# prp45 (Pre-mRNA-processing protein 45) in Schizosaccharomyces pombe

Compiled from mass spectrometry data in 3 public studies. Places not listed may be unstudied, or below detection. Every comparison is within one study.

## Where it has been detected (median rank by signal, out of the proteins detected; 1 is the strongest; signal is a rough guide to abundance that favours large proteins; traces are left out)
• cultured cells [rank 2200 of 3600 (1 study)]

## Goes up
• fission yeast p41-nmt1:slp1 cells grown in EMM; thiamine (6 h, slp1 repression) vs 0 h: quantified only in 6 h thiamine (n=4)

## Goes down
• Schizosaccharomyces pombe whole-cell lysates; phosphate-free medium for 12 h vs before starvation: 1.4×
• Schizosaccharomyces pombe whole-cell lysates; phosphate-free medium for 24 h vs before starvation: 1.6×